# Oxysterol binding protein (OSBP), Cavia porcellus

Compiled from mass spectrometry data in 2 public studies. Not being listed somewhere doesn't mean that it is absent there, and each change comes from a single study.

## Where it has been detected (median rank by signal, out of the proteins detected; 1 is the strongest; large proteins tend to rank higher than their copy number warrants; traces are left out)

• sclera	#560 of 6100 (1 study)
• choroid	#900 of 6700 (1 study)

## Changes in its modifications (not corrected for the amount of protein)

• S230 phosphorylation (XP_023418382.1): left ventricle free wall of guinea pig hearts; aortic constriction plus isoproterenol heart failure vs sham control: 1.5-fold higher (n=4)